PA14_70580, Putative signal transduction protein, Pseudomonas aeruginosa

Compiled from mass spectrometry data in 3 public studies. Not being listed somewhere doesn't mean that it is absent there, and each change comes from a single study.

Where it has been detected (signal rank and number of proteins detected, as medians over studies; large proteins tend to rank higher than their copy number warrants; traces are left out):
- cultured cells [rank 1400 of 2700 (3 studies, 1300 to 1500)]

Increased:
- 24 h carbon starvation (after nitrogen starvation) vs 48 h nitrogen starvation [Pseudomonas aeruginosa UCBPP-PA14 cells in MOPS minimal medium]: 1.8-fold (n=4)

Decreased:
- nutrient-replete growth vs 48 h nitrogen starvation [Pseudomonas aeruginosa UCBPP-PA14 cells in MOPS minimal medium]: 2-fold (n=4)